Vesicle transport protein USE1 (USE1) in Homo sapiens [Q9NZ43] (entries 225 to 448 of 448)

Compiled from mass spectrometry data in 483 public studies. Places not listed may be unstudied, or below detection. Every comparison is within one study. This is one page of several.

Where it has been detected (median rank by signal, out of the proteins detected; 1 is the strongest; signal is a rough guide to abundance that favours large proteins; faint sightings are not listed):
  OV81.2 cells	#3900 of 7200 (1 study)
  CD8+ CAR-T cells	#3700 of 6400 (1 study)
  A549 cells (Homo sapiens with Influenza B virus)	#3400 of 5300 (1 study)
  telencephalic organoids	#3500 of 5900 (1 study)
  RC-K8 cells	#4100 of 7800 (1 study)
  A549 cells (Homo sapiens with Simian adenovirus Y25 with Severe acute respiratory syndrome coronavirus 2)	#3700 of 6400 (1 study)
  HFF-1 cells (Homo sapiens with Human betaherpesvirus 5)	#3300 of 5100 (1 study)
  SW620 cells	#3800 of 6800 (3 studies, 2700 to 4300)
  MOLM-13 cells	#4000 of 7600 (2 studies, 4000 to 4100)
  kidney endothelial cells	#4300 of 8500 (1 study)
  PSN1 cells	#4400 of 8900 (1 study)
  KBM-7 cells	#4000 of 7500 (1 study)
  MCF10A cells	#4000 of 7300 (4 studies, 2700 to 5000)
  osteosarcoma cells	#3900 of 7100 (1 study)
  H460 cells	#3800 of 6500 (1 study)
  ES-2 cells	#3200 of 4800 (1 study)
  HFFF-TERT fibroblasts (Homo sapiens with human cytomegalovirus)	#3500 of 5800 (1 study)
  substantia nigra	#3400 of 5200 (1 study)
  Panc-1 cells	#3800 of 6600 (5 studies, 3100 to 4400)
  vertebra	#3500 of 5700 (1 study)
  induced neurons	#4100 of 7600 (3 studies, 3900 to 4800)
  esophagus	#3600 of 5900 (2 studies, 3300 to 3900)
  LNCaP cells	#3800 of 6400 (4 studies, 3200 to 4500)
  cholangiocytes	#4100 of 7500 (1 study)
  skull	#3400 of 5100 (1 study)
  H441 cells	#4100 of 7600 (3 studies, 1900 to 5200)
  ME-1 cells	#3600 of 5800 (1 study)
  induced hepatocytes	#3600 of 5900 (1 study)
  gastric cancer cell lines	#4100 of 7500 (1 study)
  brain endothelial cells	#4400 of 8500 (1 study)
  RCC4 cells	#3800 of 6300 (1 study)
  iPSC-derived neurons	#4300 of 8100 (3 studies, 3700 to 4800)
  BT-549 cells	#4000 of 7000 (1 study)
  cerebral cortex	#3600 of 5500 (2 studies, 3200 to 3900)
  HaCaT cells (Homo sapiens with Human alphaherpesvirus 1)	#3600 of 5800 (1 study)
  A549 cells	#4100 of 7300 (15 studies, middle half 3600 to 4500)
  tonsil	#3400 of 5000 (1 study)
  U-937 cells	#3800 of 6400 (3 studies, 3600 to 4400)
  kidney tubules	#3400 of 5000 (1 study)
  ovarian tumor	#4100 of 7300 (3 studies, 3900 to 4100)
  HEL92.1.7 cells	#3700 of 5800 (1 study)
  HepG2 cells	#4300 of 7800 (11 studies, middle half 3800 to 4600)
  brain organoids (Homo sapiens with Oropouche virus)	#3500 of 5200 (1 study)
  MAST109 cells	#4600 of 8700 (1 study)
  MIA PaCa-2 cells	#4000 of 6900 (4 studies, 3300 to 5000)
  liver metastasis	#4100 of 7000 (1 study)
  SK-N-BE(2) cells	#4200 of 7600 (1 study)
  breast	#3700 of 5900 (1 study)
  U-87 MG cells	#4300 of 7900 (2 studies, 4000 to 4700)
  jejunal enterocytes	#3800 of 6200 (1 study)
  HEK293 cells	#4300 of 7900 (12 studies, middle half 4000 to 5300)
  BJ-5ta cells	#3900 of 6400 (1 study)
  luminal progenitor cells	#3800 of 5800 (1 study)
  left ventricle	#4000 of 6700 (2 studies, 4000 to 4100)
  anterior lens capsule	#3600 of 5500 (1 study)
  interventricular septum	#3600 of 5400 (1 study)
  HCT116 cells	#4100 of 7000 (14 studies, middle half 3600 to 4500)
  MOLT-4 cells	#3900 of 6100 (1 study)
  Hep3B2.1-7 cells	#4000 of 6600 (1 study)
  melanoma	#4300 of 7400 (2 studies, 3400 to 5200)
  Mono-Mac-6 cells	#3900 of 6000 (1 study)
  Calu-3 cells (Homo sapiens with Severe acute respiratory syndrome coronavirus 2)	#4300 of 7400 (3 studies, 3600 to 4500)
  SET-2 cells	#3800 of 5900 (1 study)
  U2OS cells	#4500 of 8000 (5 studies, 4400 to 5000)
  GP2d cells	#3900 of 6200 (1 study)
  H4 cells	#3600 of 5100 (1 study)
  left atrium	#3600 of 5300 (1 study)
  KYSE-270 cells	#4500 of 8300 (1 study)
  BLM cells	#4400 of 7700 (1 study)
  pancreatic tumor	#4500 of 8200 (2 studies, 4500 to 4600)
  22Rv1 cells	#4000 of 6300 (4 studies, 1100 to 4300)
  DU145 cells	#3900 of 6200 (2 studies, 3500 to 4400)
  A549-hACE2 cells	#4100 of 6700 (1 study)
  DLD-1 cells	#4900 of 9300 (2 studies, 4200 to 5500)
  ovarian clear cell carcinoma cells	#3900 of 6100 (1 study)
  thoracic aorta	#4200 of 6800 (1 study)
  OCI-AML2 cells	#4000 of 6100 (1 study)
  MCF-7 cells	#4400 of 7400 (13 studies, middle half 3900 to 4900)
  LS1034 cells	#4500 of 7900 (1 study)
  MM.1S cells	#3900 of 5900 (5 studies, 2500 to 4000)
  iPSC-derived retinal pigment epithelium	#4400 of 7600 (1 study)
  HL-60 cells	#3900 of 5700 (1 study)
  peripheral blood mononuclear cells	#4200 of 6600 (1 study)
  HCT-15 cells	#3900 of 5900 (2 studies, 3500 to 4400)
  A549-hACE2 cells (Homo sapiens with Severe acute respiratory syndrome coronavirus 2)	#4200 of 6700 (1 study)
  LS174T cells	#4000 of 6000 (1 study)
  neural progenitor cells	#4200 of 6700 (2 studies, 3500 to 4900)
  KG-1 cells	#4000 of 6000 (1 study)
  HAP1 cells	#4400 of 7100 (4 studies, 3500 to 5600)
  MM6 cells	#4000 of 5900 (1 study)
  Ishikawa cells	#4300 of 6800 (1 study)
  SKOV3-IP1 cells	#4100 of 6300 (1 study)
  OCI-AML5 cells	#4000 of 5900 (1 study)
  white matter	#4300 of 6900 (1 study)
  iPSC-derived neuronal cells	#4600 of 7600 (1 study)
  myocardium	#4000 of 6000 (1 study)
  VCaP cells	#4400 of 7100 (1 study)
  HEK293T cells	#4500 of 7200 (12 studies, middle half 3500 to 4600)
  medulloblastoma	#4800 of 8200 (1 study)
  kidney tubulointerstitium	#4400 of 6800 (1 study)
  COR-L24 cells	#4900 of 8500 (1 study)
  A-498 cells	#4500 of 7400 (1 study)
  brain	#4200 of 6300 (1 study)
  AC16 cells	#4300 of 6500 (2 studies, 4200 to 4400)
  medulloblastoma tumor	#4900 of 8300 (1 study)
  T-REx-293 cells	#5100 of 8900 (1 study)
  Ewing sarcoma cells	#4600 of 7300 (1 study)
  OVCAR-8 cells	#4300 of 6300 (2 studies, 4100 to 4500)
  QBI-293 cells	#4500 of 7000 (1 study)
  OCI-AML3 cells	#4200 of 6000 (1 study)
  LP-1 cells	#4900 of 8100 (1 study)
  kidney	#4300 of 6400 (1 study)
  TIG-3 cells	#4500 of 6700 (1 study)
  lymphoma cell lines	#5200 of 9100 (1 study)
  SW1463 cells	#5100 of 8600 (1 study)
  BE(2)-C cells	#4700 of 7400 (1 study)
  A431 cells	#4900 of 8000 (2 studies, 4900 to 5000)
  lentoid bodies	#5200 of 8700 (1 study)
  jejunal mucosa	#4500 of 6400 (1 study)
  HaCaT cells	#5200 of 8400 (3 studies, 3600 to 5800)
  head and neck squamous cell carcinoma tumor	#5400 of 9200 (1 study)
  LM2 cells	#4900 of 7400 (1 study)
  induced pluripotent stem cells	#5100 of 7800 (5 studies, 3100 to 5200)
  microglia	#5000 of 7200 (1 study)
  embryonic stem cells	#5700 of 9200 (2 studies, 4900 to 6500)
  SNU-C5 cells	#5400 of 8000 (1 study)
  SNU-C5 cells (Homo sapiens with Escherichia coli)	#5800 of 9100 (1 study)
  cultured cancer cells	#5600 of 8300 (1 study)
  HEK293 Flp-In cells	#5700 of 8400 (1 study)
  NCI-H660 cells	#6000 of 9500 (1 study)
  trophectoderm-like cells	#5800 of 8600 (1 study)

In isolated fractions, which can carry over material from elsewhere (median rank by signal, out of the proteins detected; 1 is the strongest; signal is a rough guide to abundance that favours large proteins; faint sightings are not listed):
  HEK293T cells, REEP5-positive ER membrane vesicles	#570 of 3700 (1 study)
  metastatic melanoma tissue, extracellular vesicles	#1500 of 6000 (1 study)
  foreskin fibroblasts, cytoplasm	#1600 of 5900 (1 study)
  HEK293T cells, microsomes	#1800 of 6400 (1 study)
  IMR-90 cells, insoluble fraction	#1900 of 7300 (1 study)
  fibroblasts, organelles	#1900 of 6700 (1 study)
  fibroblasts, organelles (Homo sapiens with Murine respirovirus)	#1900 of 6700 (1 study)

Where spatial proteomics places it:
  endoplasmic reticulum	MRC-5 cells, fibroblasts, HEK293 cells, SGBS adipocytes, THP-1 cells, iNeurons, CFBE41o- cells, A549 cells
  endoplasmic reticulum, including peroxisome	HCC827 cells, NCI-H322 cells, U251 cells

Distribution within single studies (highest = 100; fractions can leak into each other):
  HCC1419 cells 100, MDA-MB-157 cells 85, T47D cells 72, BT-20 cells 62, down to SUM149PT cells 50
  foreskin fibroblasts 100, embryoid bodies 49, induced pluripotent stem cells 41
  HT-29 cells 100, RKO cells 71, induced pluripotent stem cells 50
  foreskin fibroblasts 100, embryoid bodies 55, embryonic stem cells 44
  BE-13 cells 100, PEER cells 87, A3 cells 81, CCRF-CEM cells 75, down to LC4-1 cells 47
  TT cells 100, SU.86.86 cells 72, KYSE-270 cells 44, COR-L24 cells 42
  Jurkat cells 100, SK-N-AS cells 62, CAL-33 cells 35, HEK293T cells 27
  SNU-387 cells 100, Huh7 cells 68, HuH-1 cells 58, SNU-182 cells 52, down to HuH-6 cells 17
  SK-MEL-2 cells 100, NCI-H2030 cells 85, K562 cells 85, SK-MEL-147 cells 75, down to A431 cells 40
  SW1990 cells 100, AsPC-1 cells 77, PANC-1 cells 72, Panc 10.05 cells 45, down to HPAC cells 32
  SNU-387 cells 100, Huh7 cells 69, HuH-1 cells 58, SNU-182 cells 53, down to Huh-6 cells 17
  CaOV3 cells 100, OVSAHO cells 90, JHOC-5 cells 65, KURAMOCHI cells 63, down to NIH:OVCAR-3 cells 24
  fractions of HEK293T cells: REEP5-positive ER membrane vesicles 100, microsomes 27, whole 24
  fractions of HEK293T cells: SEC61b-positive ER membrane vesicles 100, microsomes 15, whole 5

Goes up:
  osteogenic induction for 14 days vs growth medium (day 0), mock control cells — human ASC/TERT1 adipose-derived mesenchymal stem cells carrying an empty vector — 3.6× (n=3)
  cortical organoids (IDMA medium) vs undifferentiated iPSCs — 10-week cortical organoids differentiated from human induced pluripotent stem cells vs human induced pluripotent stem cells (UCLiOO017-A-1 line) — 2.9× (n=3)
  cortical organoids (BrainPhys medium) vs undifferentiated iPSCs — 10-week cortical organoids differentiated from human induced pluripotent stem cells vs human induced pluripotent stem cells (UCLiOO017-A-1 line) — 3.7× (n=3)
  MG132 vs DMSO in cysteine-free medium — human HEK293T cells — 1.6× (n=4)
  miR-940 overexpression vs control pre-miR transfection — human HT-1080 fibrosarcoma cells — 1.7× (n=4)
  RSL3 vs vehicle (DMSO) — human HT-1080 fibrosarcoma cells — 1.3× (n=3)
  Inflachromene (5 days) vs untreated — proliferative early-passage human IMR90 lung fibroblasts — 1.7× (n=3)
  induced hepatocytes vs iPSCs, both control — induced hepatocytes differentiated from human iPSCs in culture vs human induced pluripotent stem cells — 2.2× (n=5)
  day 2 vs day 0 of neuronal differentiation — H9 human embryonic stem cells differentiating into induced neurons by NGN2 induction — 1.3× (n=2)
  day 4 vs day 0 of neuronal differentiation — H9 human embryonic stem cells differentiating into induced neurons by NGN2 induction — 1.4× (n=2)
  day 6 vs day 0 of neuronal differentiation — H9 human embryonic stem cells differentiating into induced neurons by NGN2 induction — 1.7× (n=2)
  day 8 vs day 0 of neuronal differentiation — H9 human embryonic stem cells differentiating into induced neurons by NGN2 induction — 2.1× (n=2); this study has 2 more such comparisons
  ATG12 knockout vs wild type — human H9 embryonic stem cell-derived induced neurons at day 20 of differentiation — 1.4× (n=4)
  day 7 of neuronal induction vs undifferentiated iPSCs — human iPSC-derived cells carrying doxycycline-inducible NGN2, cultured feeder-free — 1.9× (n=3)
  day 14 of neuronal induction vs undifferentiated iPSCs — human iPSC-derived cells carrying doxycycline-inducible NGN2, cultured feeder-free — 2× (n=3)
  day 60 vs day 5 of maturation, wild type — human iPSC-derived cardiomyocytes — 3.3× (n=3)
  day 60 vs day 5 of maturation, cTnC D65A mutant — human iPSC-derived cardiomyocytes — 2.6× (n=3)
  day 17 of differentiation vs day 0 — human induced pluripotent stem cells differentiated into keratinocytes in culture — 1.8× (n=5)
  day 3 of neuronal differentiation vs undifferentiated iPSCs — human KOLF2.1J iPSCs differentiated into neurons in culture — 1.5× (n=5)
  day 7 of differentiation vs day 0 iPSCs — human Ff-I01 iPSCs differentiated into hepatocyte-like cells in 2D culture — 1.9× (n=3)
  day 9 of differentiation vs day 0 iPSCs — human Ff-I01 iPSCs differentiated into hepatocyte-like cells in 2D culture — 1.6× (n=3)
  day 11 of differentiation vs day 0 iPSCs — human Ff-I01 iPSCs differentiated into hepatocyte-like cells in 2D culture — 2× (n=3)
  day 13 of differentiation vs day 0 iPSCs — human Ff-I01 iPSCs differentiated into hepatocyte-like cells in 2D culture — 3.5× (n=3); this study has 2 more such comparisons
  ATP6V1E1 knockdown vs non-targeting control — lysosomes isolated by Lyso-IP from human K562 CRISPRi cells (total lysosomal extract) — 1.4× (n=3)
  E14 (1 µM, 18 h) vs DMSO — human MM.1S multiple myeloma cells — 1.9× (n=4)
  day 10 vs day 1 of differentiation, without IGF1 — primary human myotubes differentiated in culture from skeletal muscle myoblasts in serum-free medium — 1.6× (n=4)
  day 10 vs day 1 of differentiation, with IGF1 — primary human myotubes differentiated in culture from skeletal muscle myoblasts in serum-free medium — 1.9× (n=4)
  JWJ-01-306 (5 days) vs DMSO — human pancreatic ductal adenocarcinoma cells — 1.5× (n=3)
  day 59 duct-like organoids vs day 13 pancreatic progenitors — pancreatic cells differentiated in vitro from human embryonic stem cell line HUES8 — 1.8× (n=3)
  PC3 prostate cancer cells vs benign RWPE-1 cells, both in MEM — human PC3 prostate cancer cells vs human RWPE-1 benign prostate epithelial cells — 1.7× (n=3)
  abrocitinib 4 weeks vs before treatment, lesional skin — skin tape strips from adults with moderate-to-severe atopic dermatitis, abrocitinib arm — 1.8× (n=11)
  Semliki Forest virus infection vs mock — human THP-1 cells — quantified only in SFV infected (n=4)
  DON vs untreated — human U937 promonocytic cells — 1.4× (n=3)
  DON plus prostratin vs untreated — human U937 promonocytic cells — 1.4× (n=3)

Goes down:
  EBV infection (4 days) vs uninfected — primary B cells isolated from human peripheral blood and cultured — 1.6× (n=3)
  EBV infection (7 days) vs uninfected — primary B cells isolated from human peripheral blood and cultured — 1.4× (n=3)
  indisulam (24 h) vs DMSO — human HCT116 cells — 2× (n=6)
  25 µM mitragynine (24 h) vs DMSO vehicle — human HT-29 colorectal adenocarcinoma cells — quantified only in vehicle control (n=5)
  iPSC 201B7 vs parental dermal fibroblasts — human induced pluripotent stem cells 201B7 vs human dermal fibroblasts HDF1388 in culture — 4.7× (n=3)
  day 21 of neuronal differentiation vs undifferentiated iPSCs — human KOLF2.1J iPSCs differentiated into neurons in culture — 2× (n=5)
  day 5 vs day 3 of doxycycline-induced NGN3 differentiation — human NGN3-inducible iPSC-derived neurons (NGN3m line) differentiated in culture — 1.8× (n=3)
  MALAT1 knockdown vs negative control — human LM3 hepatocellular carcinoma cells — quantified only in control (n=3)
  CL1-5 cell line vs CL1-0 cell line — membrane proteins from human lung adenocarcinoma cell lines — 4.6× (n=3)
  signet ring carcinoma cells vs non-cancerous epithelial cells — laser-microdissected cells from formalin-fixed prostate tissue of a patient with signet ring cell carcinoma — 1.5× (n=3)
  reconditioning with whole blood vs decellularized — tissue-engineered human veins — 1.6× (n=15)

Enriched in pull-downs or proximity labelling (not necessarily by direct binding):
  TXNDC15-GFP pull-down vs control IP — GFP pull-downs from human cultured epithelial cells — quantified only in TXNDC15-GFP IP (n=2)
  mEGFP-STXBP5 VAMP-like domain pull-down vs mEGFP alone — GFP-nanobody pull-downs from human endothelial cells expressing mEGFP-tagged proteins — quantified only in VLD pull-down (n=3)
  anti-PDZD8 immunoprecipitation vs no-antibody control — immunoprecipitates from DSP-crosslinked human HCT116 cells — quantified only in PDZD8 IP (n=3)
  anti-Protrudin immunoprecipitation vs no-antibody control — immunoprecipitates from DSP-crosslinked human HCT116 cells — quantified only in Protrudin IP (n=3)
  wild-type Sec61b pull-down vs control pull-down — Sec61b pull-downs from human HEK293 cells — quantified only in Sec61b WT (n=2)
  wild-type Sec61b pull-down with ER stress-inducing drug vs control pull-down — Sec61b pull-downs from human HEK293 cells — quantified only in Sec61b WT + drug (n=2)
  ER-tag anti-HA IP vs control-tag IP — human HEK293T cells expressing EMC3-mScarlet epitope-tag constructs — 26× (n=3)
  TurboID-TMEM120A vs TurboID-NES — streptavidin pull-downs from ER membrane fractions of human HEK293T cells treated with oleic acid — 5.9× (n=3)
  IRE1α-TurboID vs V5-TurboID control, both with DMSO — streptavidin pull-downs of biotinylated proteins from human HMC-1.2 mast cell leukemia cells expressing IRE1α-TurboID vs streptavidin pull-downs of biotinylated proteins from human HMC-1.2 mast cell leukemia cells expressing V5-TurboID — quantified only in IRE1a DMSO (n=3)
  IRE1α-TurboID vs V5-TurboID control, both with tunicamycin — streptavidin pull-downs of biotinylated proteins from human HMC-1.2 mast cell leukemia cells expressing IRE1α-TurboID vs streptavidin pull-downs of biotinylated proteins from human HMC-1.2 mast cell leukemia cells expressing V5-TurboID — 6.5× (n=3)
  IRE1β-TurboID vs V5-TurboID control, both with tunicamycin — streptavidin pull-downs of biotinylated proteins from human HMC-1.2 mast cell leukemia cells expressing IRE1β-TurboID vs streptavidin pull-downs of biotinylated proteins from human HMC-1.2 mast cell leukemia cells expressing V5-TurboID — 3.9× (n=3)
  APH1A-miniTurbo pull-down vs GFP-miniTurbo, both DMSO — streptavidin pull-downs of miniTurbo proximity labelling in human KBM7 cells — 3.1× (n=3)
  NS2A BioID vs negative control — BioID proximity-labelled proteins from human T-REx HEK293 cells — quantified only in NS2A (n=3)
  NS4A BioID vs negative control — BioID proximity-labelled proteins from human T-REx HEK293 cells — quantified only in NS4A (n=4)

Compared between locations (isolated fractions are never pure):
  membrane/organelle fraction vs cytosol, resting cells — Homo sapiens CD4+ T cells — 5.6× higher (n=3)
  isolated cerebral vessels vs bulk cortical tissue — cortical brain tissue of healthy adult humans — 3.6× higher (n=4)
  fibroblasts vs iPSCs — Homo sapiens — 2.4× higher (n=3)
  foreskin fibroblasts vs HS980 embryonic stem cells — Homo sapiens — 2.2× higher (n=3)
  HLE cells vs PH5CH hepatocytes — Homo sapiens — 1.5× lower (n=3)
  HT-29 cells vs iPSCs — Homo sapiens — 2× higher (n=3)
  KURAMOCHI vs NIHOVCAR3 cells — Homo sapiens — 2× higher (n=6)
  KURAMOCHI vs CAOV3 cells — Homo sapiens — 1.6× lower (n=6)
  PC3 vs 22RV1 cells, both vehicle controls in full medium — Homo sapiens — 1.8× lower (n=2)
  RKO cells vs iPSCs — Homo sapiens — 1.4× higher (n=3)
  whole adipose tissue vs stromal vascular fraction — Homo sapiens — 1.8× higher (n=7)